MZT2A, Mitotic-spindle organizing protein 2A, Homo sapiens

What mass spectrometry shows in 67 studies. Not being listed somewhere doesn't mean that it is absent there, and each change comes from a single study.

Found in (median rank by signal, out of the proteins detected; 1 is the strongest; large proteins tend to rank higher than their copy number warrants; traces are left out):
germinal vesicle oocytes; no. 2000 of 6000 (1 study)
MD55A3 cells; no. 2400 of 7700 (1 study)
KM12 cells; no. 2200 of 6700 (1 study)
spleen; no. 1900 of 3200 (1 study)
OPM-2 cells; no. 3300 of 8100 (1 study)
colon cancer cells; no. 3100 of 6100 (1 study)
LP-1 cells; no. 3600 of 8100 (1 study)
CaOV3 cells; no. 2900 of 5000 (1 study)
embryonic stem cells; no. 3500 of 7200 (1 study)
MCF7 cells; no. 3800 of 8000 (2 studies, 2800 to 4700)
BeWo b30 cells; no. 2700 of 4000 (1 study)
Panc-1 cells; no. 3400 of 6600 (3 studies, 2900 to 4200)
Ramos cells; no. 3500 of 6600 (1 study)
GSC456 glioblastoma stem cells; no. 3700 of 7000 (1 study)
colorectal tumor; no. 4500 of 10000 (1 study)
NIH:OVCAR-3 cells; no. 3200 of 4900 (1 study)
HEK293T cells; no. 3900 of 7100 (7 studies, 2600 to 5100)
HEK293 cells; no. 4000 of 7300 (7 studies, 3200 to 4800)
trophectoderm-like cells; no. 4400 of 8600 (1 study)
induced pluripotent stem cells; no. 4500 of 8800 (2 studies, 2700 to 6200)
IGROV1 cells; no. 3500 of 5200 (1 study)
U2OS cells; no. 4600 of 8700 (1 study)
HFFF-TERT fibroblasts; no. 3700 of 5700 (1 study)
HFFF-TERT fibroblasts (Homo sapiens with human cytomegalovirus); no. 4200 of 7300 (1 study)
HepG2 cells; no. 4300 of 7300 (2 studies, 2300 to 6200)
HMC3 cells; no. 4500 of 8200 (1 study)
Jurkat cells; no. 4800 of 8800 (2 studies, 4100 to 5400)
JHOC-5 cells; no. 4200 of 6900 (2 studies, 3400 to 5000)
OCI-AML2 cells; no. 4000 of 6100 (1 study)
SW1463 cells; no. 4800 of 8600 (1 study)
THP-1 cells; no. 4100 of 6300 (2 studies, 4000 to 4200)
HFFF-TERT fibroblasts (Homo sapiens with Vaccinia virus); no. 4000 of 5800 (1 study)
TT cells; no. 4800 of 8100 (1 study)
NB4 cells; no. 4100 of 6000 (1 study)
THP-1 macrophages; no. 4700 of 7100 (1 study)
medulloblastoma; no. 4800 of 7200 (1 study)
HAP1 cells; no. 5400 of 9000 (2 studies, 5000 to 5700)
iPSC-derived astrocytes (Homo sapiens with JC polyomavirus); no. 5000 of 7600 (1 study)
mesenchymal stem cells; no. 5000 of 7500 (1 study)
A375 cells; no. 5400 of 9000 (1 study)
THP-1 macrophages (Homo sapiens with Vaccinia virus); no. 4900 of 7200 (1 study)
blood outgrowth endothelial cells; no. 5300 of 8300 (1 study)
COR-L24 cells; no. 5600 of 8500 (1 study)
endothelial colony forming cells; no. 5600 of 8300 (1 study)
HCT116 cells; no. 5900 of 9000 (1 study)
liver endothelial cells; no. 5800 of 8400 (1 study)
prostate cancer cells; no. 6400 of 9600 (1 study)
head and neck squamous cell carcinoma tumor; no. 6400 of 9200 (1 study)

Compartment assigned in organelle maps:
cytosol; NCI-H1975 cells, NCI-H2009 cells

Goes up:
MG132 vs DMSO in cysteine-free medium — human HEK293T cells — 2x (n=4)

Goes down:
auranofin vs untreated control — human A375 melanoma cells — 2x (n=3)
riboflavin-deficient vs 1 µM riboflavin medium, 144 h — human A375 melanoma cells — 1.6x (n=5)
hypoxia (1% O2, 1 week) vs normoxia (21% O2) — human HEK293 wild-type cells — 1.6x (n=3)
diclofenac vs DMSO vehicle — human HepG2 hepatoma cells — 1.7x (n=3)
Ngn2-induced neurons (18 days) vs hiPSCs — human hiPSC-derived Ngn2-induced neurons vs human hiPSCs — 2.1x (n=2)
day 4 vs day 0 of neuronal differentiation — H9 human embryonic stem cells differentiating into induced neurons by NGN2 induction — 1.5x (n=2)
day 6 vs day 0 of neuronal differentiation — H9 human embryonic stem cells differentiating into induced neurons by NGN2 induction — 1.4x (n=2)
day 8 vs day 0 of neuronal differentiation — H9 human embryonic stem cells differentiating into induced neurons by NGN2 induction — 1.4x (n=2)
day 10 vs day 0 of neuronal differentiation — H9 human embryonic stem cells differentiating into induced neurons by NGN2 induction — 1.4x (n=2)
day 12 vs day 0 of neuronal differentiation — H9 human embryonic stem cells differentiating into induced neurons by NGN2 induction — 1.4x (n=2)
day 10 of neuronal differentiation vs undifferentiated iPSCs — human KOLF2.1J iPSCs differentiated into neurons in culture — 1.8x (n=5)
day 14 of neuronal differentiation vs undifferentiated iPSCs — human KOLF2.1J iPSCs differentiated into neurons in culture — 2.5x (n=5)
day 21 of neuronal differentiation vs undifferentiated iPSCs — human KOLF2.1J iPSCs differentiated into neurons in culture — 3.1x (n=5)
day 28 of neuronal differentiation vs undifferentiated iPSCs — human KOLF2.1J iPSCs differentiated into neurons in culture — 7.5x (n=5)
long-term estrogen-deprived (LTED) vs parental, both serum-starved and unstimulated — human MCF7 breast cancer cells — 2.9x (n=3)
tamoxifen-resistant (TAMR) vs parental, both serum-starved and unstimulated — human MCF7 breast cancer cells — 2.2x (n=3)
long-term estrogen deprivation vs parental regular medium — human MCF7 breast cancer cells — 1.6x (n=3)
day 3 vs day 0 of neuronal induction, 2D culture — human ReNcell neural stem cells differentiated into neurons — 2.5x (n=2)
day 8 vs day 0 of neuronal induction, 2D culture — human ReNcell neural stem cells differentiated into neurons — 2.7x (n=2)
day 18 vs day 0 of neuronal induction, 2D culture — human ReNcell neural stem cells differentiated into neurons — 2.1x (n=2)
day 3 vs day 0 of neuronal induction, 3D culture — human ReNcell neural stem cells differentiated into neurons — 1.6x (n=2); this study has 2 more such comparisons
fixed for 20 min (0.3) vs fresh — single human RKO cells — 1.5x (n=17)
10 µM TBBPA vs DMSO (8 days) — in vitro differentiated human SGBS adipocytes — 1.5x (n=4)
oxaliplatin vs untreated, both with OGT knockdown — human SW620 colorectal cancer cells — 5.9x (n=3)

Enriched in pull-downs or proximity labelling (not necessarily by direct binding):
FLAG-MAPK1 pull-down vs empty vector pull-down — anti-FLAG pull-downs from human HKE3 colon cancer cells — 4.7x (n=6)

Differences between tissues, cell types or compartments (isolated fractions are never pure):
KURAMOCHI vs CAOV3 cells — Homo sapiens — 2.6x lower (n=6)

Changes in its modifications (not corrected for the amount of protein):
S152 phosphorylation (Q6P582): DYRK1B-SFB overexpression (doxycycline, 36 h) vs DYRK1B control line — human RPE1 epithelial cells — 1.8x lower (n=2)